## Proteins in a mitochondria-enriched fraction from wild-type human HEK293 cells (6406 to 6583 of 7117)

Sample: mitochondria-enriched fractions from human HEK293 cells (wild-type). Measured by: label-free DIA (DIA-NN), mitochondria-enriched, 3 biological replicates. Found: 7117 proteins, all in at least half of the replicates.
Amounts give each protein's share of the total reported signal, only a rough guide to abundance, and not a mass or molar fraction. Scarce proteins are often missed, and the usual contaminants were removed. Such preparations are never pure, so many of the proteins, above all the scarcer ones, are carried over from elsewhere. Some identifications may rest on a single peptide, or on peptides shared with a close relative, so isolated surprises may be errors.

| Gene | Name | Amount (ppm) | Detected in | Annotated in |
| --- | --- | --- | --- | --- |
| MPZL2 | Myelin protein zero-like protein 2 | 3.4 | 3/3 | membrane |
| DMWD | Dystrophia myotonica WD repeat-containing protein | 3.4 | 3/3 | cytoplasm and nucleus |
| FSD1 | Fibronectin type III and SPRY domain-containing protein 1 | 3.4 | 3/3 | cytoplasm and cytoskeleton |
| ECEL1 | Endothelin-converting enzyme-like 1 | 3.4 | 3/3 | membrane |
| AFG2B | ATPase family gene 2 protein homolog B | 3.4 | 3/3 | cytoplasm and cytoskeleton |
| MEIS1 | Homeobox protein Meis1 | 3.4 | 3/3 | nucleus |
| PHF12 | PHD finger protein 12 | 3.4 | 3/3 | nucleus |
| ACOX2 | Peroxisomal acyl-coenzyme A oxidase 2 | 3.4 | 3/3 | peroxisome |
| BICRA | BRD4-interacting chromatin-remodeling complex-associated protein | 3.4 | 3/3 | nucleus |
| TMEM134 | Transmembrane protein 134 | 3.4 | 3/3 | membrane and cytoplasm |
| CEP112 | Centrosomal protein of 112 kDa | 3.4 | 3/3 | cytoplasm and cytoskeleton |
| ARFGEF2 | Brefeldin A-inhibited guanine nucleotide-exchange protein 2 | 3.4 | 3/3 | cytoplasm and membrane |
| PFDN6 | Prefoldin subunit 6 | 3.4 | 3/3 |  |
| SLC44A5 | Choline transporter-like protein 5 | 3.4 | 3/3 | cell membrane |
| CCDC25 | Coiled-coil domain-containing protein 25 | 3.4 | 3/3 | cell membrane and endomembrane system |
| NFIX | Nuclear factor 1 X-type | 3.3 | 2/3 | nucleus |
| PHLDB2 | Pleckstrin homology-like domain family B member 2 | 3.3 | 3/3 | cytoplasm and cell cortex |
| ELP4 | Elongator complex protein 4 | 3.3 | 3/3 | cytoplasm and nucleus |
| HTRA1 | Serine protease HTRA1 | 3.3 | 3/3 | cell membrane and secreted |
| STMN3 | Stathmin-3 | 3.3 | 3/3 | Golgi and cell projection |
| ZNF302 | Zinc finger protein 302 | 3.3 | 2/3 | nucleus |
| CEP89 | Centrosomal protein of 89 kDa | 3.3 | 3/3 | cytoplasm and cytosol |
| ARHGEF11 | Rho guanine nucleotide exchange factor 11 | 3.3 | 3/3 | cytoplasm and membrane |
| HID1 | Protein HID1 | 3.3 | 3/3 | cytoplasm and Golgi |
| ASTE1 | Single-strand DNA endonuclease ASTE1 | 3.3 | 3/3 |  |
| BAG4 | BAG family molecular chaperone regulator 4 | 3.3 | 3/3 | cytoplasm |
| SZRD1 | SUZ RNA-binding domain-containing | 3.3 | 3/3 |  |
| ABCB11 | Bile salt export pump | 3.3 | 2/3 | apical cell membrane and recycling endosome membrane |
| SLC43A1 | Large neutral amino acids transporter small subunit 3 | 3.3 | 3/3 | cell membrane and apical cell membrane |
| MEPCE | 7SK snRNA methylphosphate capping enzyme | 3.3 | 3/3 | nucleus |
| MAP3K3 | Mitogen-activated protein kinase kinase kinase 3 | 3.3 | 3/3 |  |
| CCDC117 | Coiled-coil domain-containing protein 117 | 3.3 | 2/3 | cytoplasm and cytoskeleton |
| SLC29A2 | Equilibrative nucleoside transporter 2 | 3.3 | 2/3 | apical cell membrane and basolateral cell membrane |
| SETD9 | SET domain-containing protein 9 | 3.3 | 3/3 |  |
| WDFY3 | WD repeat and FYVE domain-containing protein 3 | 3.3 | 3/3 | nucleus and cytoplasm |
| TGFBRAP1 | Transforming growth factor-beta receptor-associated protein 1 | 3.3 | 3/3 | cytoplasm and early endosome |
| PKN3 | Serine/threonine-protein kinase N3 | 3.3 | 3/3 | nucleus and cytoplasm |
| ZHX1 | Zinc fingers and homeoboxes protein 1 | 3.3 | 2/3 | nucleus |
| MORC4 | MORC family CW-type zinc finger protein 4 | 3.3 | 3/3 | nucleus |
| CXXC4 | CXXC-type zinc finger protein 4 | 3.3 | 3/3 | cytoplasm |
| RNASEH1 | Ribonuclease H1 | 3.3 | 3/3 | cytoplasm |
| AKNA | Microtubule organization protein AKNA | 3.3 | 3/3 | cytoplasm and cytoskeleton |
| ADAMTS2 | A disintegrin and metalloproteinase with thrombospondin motifs 2 | 3.3 | 3/3 | secreted and extracellular space |
| CD99L2 | CD99 antigen-like protein 2 | 3.3 | 3/3 | cell membrane and cell junction |
| AGAP1 | Arf-GAP with GTPase, ANK repeat and PH domain-containing protein 1 | 3.3 | 2/3 | cytoplasm |
| TIMM22 | Mitochondrial import inner membrane translocase subunit Tim22 | 3.3 | 2/3 | mitochondrion |
| FAM83G | Protein FAM83G | 3.3 | 2/3 | cytoplasm and cytosol |
| SLFN5 | Schlafen family member 5 | 3.3 | 3/3 |  |
| MARCHF7 | E3 ubiquitin-protein ligase MARCHF7 | 3.2 | 3/3 | cytoplasm |
| HSPA14 | Heat shock 70 kDa protein 14 | 3.2 | 3/3 | cytoplasm and cytosol |
| ACSL6 | Long-chain-fatty-acid--CoA ligase 6 | 3.2 | 3/3 | mitochondrion and peroxisome |
| KIF1B | Kinesin-like protein KIF1B | 3.2 | 3/3 | cytoplasm and cytoskeleton |
| PPP1R15B | Protein phosphatase 1 regulatory subunit 15B | 3.2 | 3/3 |  |
| FRMD8 | FERM domain-containing protein 8 | 3.2 | 2/3 | cytoplasm and cytosol |
| RASA1 | Ras GTPase-activating protein 1 | 3.2 | 3/3 | cytoplasm |
| RMND5A | E3 ubiquitin-protein transferase RMND5A | 3.2 | 2/3 | nucleus and nucleoplasm |
| SLC2A13 | Proton myo-inositol cotransporter | 3.2 | 3/3 | cell membrane |
| SAMD9 | Sterile alpha motif domain-containing protein 9 | 3.2 | 3/3 | cytoplasm |
| TAF4 | Transcription initiation factor TFIID subunit 4 | 3.2 | 3/3 | nucleus |
| TBPL1 | TATA box-binding protein-like 1 | 3.2 | 3/3 | cytoplasm and nucleus |
| NAPB | Beta-soluble NSF attachment protein | 3.2 | 3/3 | membrane |
| TRO | Trophinin | 3.2 | 3/3 |  |
| IPO11 | Importin-11 | 3.2 | 3/3 | cytoplasm and nucleus |
| CNOT4 | CCR4-NOT transcription complex subunit 4 | 3.2 | 3/3 | cytoplasm and nucleus |
| NR2F1 | COUP transcription factor 1 | 3.2 | 2/3 | nucleus |
| EPB41L4A | Band 4.1-like protein 4A | 3.2 | 3/3 | cytoplasm and cytoskeleton |
| CDIN1 | CDAN1-interacting nuclease 1 | 3.2 | 3/3 | nucleus and cytoplasm |
| FIS1 | Mitochondrial fission 1 protein | 3.2 | 3/3 | mitochondrion and peroxisome |
| ORAI1 | Calcium release-activated calcium channel protein 1 | 3.1 | 3/3 | cell membrane and basolateral cell membrane |
| PI4KB | Phosphatidylinositol 4-kinase beta | 3.1 | 3/3 | endomembrane system and mitochondrion |
| CASZ1 | Zinc finger protein castor homolog 1 | 3.1 | 3/3 | nucleus |
| MTMR2 | Phosphatidylinositol-3,5-bisphosphate 3-phosphatase MTMR2 | 3.1 | 2/3 | cytoplasm and early endosome membrane |
| KAT2B | Histone acetyltransferase KAT2B | 3.1 | 2/3 | nucleus and cytoplasm |
| PTPN14 | Tyrosine-protein phosphatase non-receptor type 14 | 3.1 | 2/3 | cytoplasm and cytoskeleton |
| ARHGEF5 | Rho guanine nucleotide exchange factor 5 | 3.1 | 3/3 | cytoplasm and nucleus |
| MKRN1 | E3 ubiquitin-protein ligase makorin-1 | 3.1 | 2/3 |  |
| ADAMTS1 | A disintegrin and metalloproteinase with thrombospondin motifs 1 | 3.1 | 3/3 | secreted and extracellular space |
| CECR2 | Chromatin remodeling regulator CECR2 | 3.1 | 2/3 | nucleus |
| SPINDOC | Spindlin interactor and repressor of chromatin-binding protein | 3.1 | 3/3 | nucleus and chromosome |
| ARHGAP11A | Rho GTPase-activating protein 11A | 3.1 | 3/3 | nucleus |
| FBXO2 | F-box only protein 2 | 3.1 | 3/3 | cytoplasm and microsome membrane |
| ARSG | Arylsulfatase G | 3.1 | 3/3 | lysosome |
| BCL10 | B-cell lymphoma/leukemia 10 | 3.1 | 3/3 | cytoplasm and perinuclear region |
| KIT | Mast/stem cell growth factor receptor Kit | 3.1 | 3/3 | cell membrane and cytoplasm |
| SOS1 | Son of sevenless homolog 1 | 3.1 | 3/3 |  |
| RCVRN | Recoverin | 3.1 | 3/3 | photoreceptor inner segment and cell projection |
| CLIP1 | CAP-Gly domain-containing linker protein 1 | 3.1 | 3/3 | cytoplasm and cytoskeleton |
| NUS1 | Dehydrodolichyl diphosphate synthase complex subunit NUS1 | 3.1 | 3/3 | endoplasmic reticulum |
| VPS54 | Vacuolar protein sorting-associated protein 54 | 3.1 | 3/3 | Golgi and membrane |
| FAXC | Failed axon connections homolog | 3.1 | 3/3 | membrane |
| SP100 | Nuclear autoantigen Sp-100 | 3.1 | 2/3 | nucleus and pml body |
| TOPORS | E3 ubiquitin-protein ligase Topors | 3.1 | 3/3 | nucleus and pml body |
| UEVLD | Ubiquitin-conjugating enzyme E2 variant 3 | 3.1 | 2/3 |  |
| HELB | DNA helicase B | 3.1 | 3/3 | nucleus and cytoplasm |
| PHETA1 | Sesquipedalian-1 | 3 | 3/3 | early endosome and recycling endosome |
| ZNF574 | Zinc finger protein 574 | 3 | 2/3 | nucleus |
| DLGAP5 | Disks large-associated protein 5 | 3 | 3/3 | nucleus and cytoplasm |
| CCDC71 | Coiled-coil domain-containing protein 71 | 3 | 2/3 |  |
| SIPA1L1 | Signal-induced proliferation-associated 1-like protein 1 | 3 | 3/3 | cytoplasm and cytoskeleton |
| CES2 | Cocaine esterase | 3 | 3/3 | endoplasmic reticulum |
| PARP4 | Protein mono-ADP-ribosyltransferase PARP4 | 3 | 3/3 | cytoplasm and nucleus |
| TRAF3IP1 | TRAF3-interacting protein 1 | 3 | 3/3 | cytoplasm and cytoskeleton |
| PNMA8A | Paraneoplastic antigen-like protein 8A | 3 | 3/3 |  |
| WDR83 | WD repeat domain-containing protein 83 | 3 | 3/3 | cytoplasm and lysosome |
| MSANTD7 | Myb/SANT-like DNA-binding domain-containing protein 7 | 3 | 2/3 |  |
| XPO6 | Exportin-6 | 3 | 3/3 | nucleus and cytoplasm |
| SLX4 | Structure-specific endonuclease subunit SLX4 | 3 | 2/3 | nucleus |
| ARHGAP42 | Rho GTPase-activating protein 42 | 3 | 2/3 |  |
| TMEM39A | Transmembrane protein 39A | 3 | 3/3 | endoplasmic reticulum |
| RPS19BP1 | Active regulator of SIRT1 | 3 | 2/3 | nucleus and nucleolus |
| ARL6 | ADP-ribosylation factor-like protein 6 | 3 | 3/3 | cell projection and cilium membrane |
| PAXIP1 | PAX-interacting protein 1 | 3 | 2/3 | nucleus and chromosome |
| YKT6 | Synaptobrevin homolog YKT6 | 3 | 3/3 | cytoplasm and cytosol |
| ZNF830 | Zinc finger protein 830 | 3 | 3/3 | nucleus and chromosome |
| INPP5F | Phosphatidylinositide phosphatase SAC2 | 3 | 2/3 | membrane and clathrin-coated pit |
| MAP3K20 | Mitogen-activated protein kinase kinase kinase 20 | 3 | 3/3 | cytoplasm and nucleus |
| RELL1 | RELT-like protein 1 | 3 | 3/3 | cell membrane |
| TRABD2A | Metalloprotease TIKI1 | 3 | 3/3 | cell membrane |
| MAGEA1 | Melanoma-associated antigen 1 | 3 | 3/3 | cytoplasm and nucleus |
| POLR2M | DNA-directed RNA polymerase II subunit GRINL1A | 3 | 3/3 | nucleus |
| SUSD2 | Sushi domain-containing protein 2 | 3 | 3/3 | cell membrane |
| PPP6R2 | Serine/threonine-protein phosphatase 6 regulatory subunit 2 | 3 | 3/3 | cytoplasm |
| CC2D2A | Coiled-coil and C2 domain-containing protein 2A | 3 | 3/3 | cytoplasm and cytoskeleton |
| GMPPA | Mannose-1-phosphate guanylyltransferase regulatory subunit alpha | 3 | 3/3 | cytoplasm |
| EDA2R | Tumor necrosis factor receptor superfamily member 27 | 3 | 3/3 | membrane |
| FADD | FAS-associated death domain protein | 2.9 | 3/3 | cytoplasm |
| CACNA2D2 | Voltage-dependent calcium channel subunit alpha-2/delta-2 | 2.9 | 3/3 | membrane |
| MARVELD3 | MARVEL domain-containing protein 3 | 2.9 | 3/3 | membrane and cell junction |
| HMBS | Porphobilinogen deaminase | 2.9 | 3/3 | cytoplasm and cytosol |
| SRCIN1 | SRC kinase signaling inhibitor 1 | 2.9 | 3/3 | cytoplasm and cytoskeleton |
| ERI3 | ERI1 exoribonuclease 3 | 2.9 | 2/3 |  |
| MTR | Methionine synthase | 2.9 | 3/3 | cytoplasm |
| ING4 | Inhibitor of growth protein 4 | 2.9 | 2/3 | nucleus |
| RIMOC1 | RAB7A-interacting MON1-CCZ1 complex subunit 1 | 2.9 | 3/3 | cytoplasm and cytosol |
| ZBTB3 | Zinc finger and BTB domain-containing protein 3 | 2.9 | 2/3 | nucleus |
| PPP6R1 | Serine/threonine-protein phosphatase 6 regulatory subunit 1 | 2.9 | 2/3 | cytoplasm |
| TLN2 | Talin-2 | 2.9 | 3/3 | cytoplasm and cell junction |
| LZTR1 | Leucine-zipper-like transcriptional regulator 1 | 2.9 | 3/3 | endomembrane system and recycling endosome |
| COMMD1 | COMM domain-containing protein 1 | 2.9 | 3/3 | nucleus and cytoplasm |
| VPS28 | Vacuolar protein sorting-associated protein 28 homolog | 2.9 | 3/3 | cell membrane and late endosome membrane |
| NMT2 | Glycylpeptide N-tetradecanoyltransferase 2 | 2.9 | 3/3 | cytoplasm and membrane |
| CRYZL1 | Quinone oxidoreductase-like protein 1 | 2.9 | 3/3 | early endosome |
| PLEKHM2 | Pleckstrin homology domain-containing family M member 2 | 2.9 | 3/3 | cytoplasm and lysosome |
| SLC39A7 | Zinc transporter SLC39A7 | 2.9 | 3/3 | endoplasmic reticulum and Golgi |
| SAC3D1 | SAC3 domain-containing protein 1 | 2.9 | 3/3 | cytoplasm and cytoskeleton |
| IFT25 | Intraflagellar transport protein 25 homolog | 2.9 | 3/3 | cell projection and cilium |
| ZNF318 | Zinc finger protein 318 | 2.9 | 3/3 | nucleus |
| C11orf54 | Ester hydrolase C11orf54 | 2.9 | 2/3 | nucleus and cytoplasm |
| DNAJC6 | Auxilin | 2.9 | 3/3 | cytoplasmic vesicle and clathrin-coated vesicle |
| MIIP | Migration and invasion-inhibitory protein | 2.9 | 3/3 |  |
| EP300 | Histone acetyltransferase p300 | 2.9 | 2/3 | cytoplasm and nucleus |
| HLA-DOB | HLA class II histocompatibility antigen, DO beta chain | 2.9 | 3/3 | endosome membrane and lysosome |
| CDC6 | Cell division control protein 6 homolog | 2.8 | 2/3 | nucleus and cytoplasm |
| MRPS18C | Small ribosomal subunit protein bS18m | 2.8 | 3/3 | mitochondrion |
| WHR1 | Winged helix repair factor 1 | 2.8 | 3/3 | nucleus and cytoplasm |
| TTC5 | Tetratricopeptide repeat protein 5 | 2.8 | 2/3 | nucleus and cytoplasm |
| ZNF446 | Zinc finger protein 446 | 2.8 | 2/3 | nucleus |
| LZTS3 | Leucine zipper putative tumor suppressor 3 | 2.8 | 3/3 | synapse and postsynaptic density |
| AASDHPPT | L-aminoadipate-semialdehyde dehydrogenase-phosphopantetheinyl transferase | 2.8 | 3/3 | cytoplasm and cytosol |
| R3HCC1 | R3H and coiled-coil domain-containing protein 1 | 2.8 | 3/3 |  |
| STK25 | Serine/threonine-protein kinase 25 | 2.8 | 3/3 | cytoplasm and Golgi |
| SH3PXD2A | SH3 and PX domain-containing protein 2A | 2.8 | 3/3 | cytoplasm and cell projection |
| GPR161 | G-protein coupled receptor 161 | 2.8 | 3/3 | cell projection and cilium membrane |
| TNFAIP1 | BTB/POZ domain-containing adapter for CUL3-mediated RhoA degradation protein 2 | 2.8 | 3/3 | cytoplasm and nucleus |
| CNST | Consortin | 2.8 | 3/3 | cell membrane and Golgi |
| RANBP9 | Ran-binding protein 9 | 2.8 | 3/3 | cytoplasm and nucleus |
| TXNL1 | Thioredoxin-like protein 1 | 2.8 | 2/3 | cytoplasm and nucleus |
| BIRC6 | Dual E2 ubiquitin-conjugating enzyme/E3 ubiquitin-protein ligase BIRC6 | 2.8 | 3/3 | Golgi and endosome |
| DUS1L | tRNA-dihydrouridine(16/17) synthase [NAD(P)(+)]-like | 2.8 | 3/3 | cytoplasm and nucleus |
| CTDP1 | RNA polymerase II subunit A C-terminal domain phosphatase | 2.8 | 2/3 | nucleus and cytoplasm |
| ACAP2 | Arf-GAP with coiled-coil, ANK repeat and PH domain-containing protein 2 | 2.8 | 3/3 | cell membrane and endosome membrane |
| DENR | Density-regulated protein | 2.8 | 3/3 | cytoplasm |
| AMBRA1 | Activating molecule in BECN1-regulated autophagy protein 1 | 2.8 | 3/3 | endoplasmic reticulum and cytoplasm |
| CBX6 | Chromobox protein homolog 6 | 2.8 | 2/3 | nucleus and chromosome |
| YJU2B | Probable splicing factor YJU2B | 2.8 | 3/3 | nucleus |
| FAAH2 | Fatty-acid amide hydrolase 2 | 2.8 | 3/3 | membrane and lipid droplet |
| HOGA1 | 4-hydroxy-2-oxoglutarate aldolase, mitochondrial | 2.7 | 3/3 | mitochondrion |
| SBF2 | Myotubularin-related protein 13 | 2.7 | 2/3 | cytoplasm and perinuclear region |